## APZ42_022446 (Tubulin beta chain) in Daphnia magna [A0A0P5JQ43]

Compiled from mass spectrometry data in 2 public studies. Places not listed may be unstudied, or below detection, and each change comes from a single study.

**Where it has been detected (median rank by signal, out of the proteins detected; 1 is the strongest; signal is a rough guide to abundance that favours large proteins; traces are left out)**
* gut [#11 of 5000 (1 study)]
* whole body [#20 of 4400 (1 study)]
* whole organism [#17 of 2300 (1 study)]